**Bos taurus P3H1 (procollagen-proline 3-dioxygenase)**

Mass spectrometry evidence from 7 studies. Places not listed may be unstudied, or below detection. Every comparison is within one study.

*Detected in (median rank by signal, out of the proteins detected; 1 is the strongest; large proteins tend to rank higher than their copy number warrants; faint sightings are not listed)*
  corpus luteum — no. 480 of 1700 (1 study)
  granulosa cells — no. 790 of 4100 (1 study)
  endometrial epithelial cells — no. 560 of 1700 (1 study)
  myoblasts — no. 1500 of 4800 (1 study)
  MDBK cells (Bos taurus with Caprine alphaherpesvirus 1) — no. 1200 of 3100 (1 study)
  MDBK cells — no. 1200 of 3100 (1 study)
  kidney — no. 3100 of 5200 (1 study)

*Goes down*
  estrous cycle day 8-12 vs day 5-7 [corpus luteum of German Fleckvieh dairy cows]: 2.2× (n=8)

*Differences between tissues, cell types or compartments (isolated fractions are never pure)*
  endometrium vs oviduct [Bos taurus decellularized extracellular matrix]: 1.9× higher (n=10)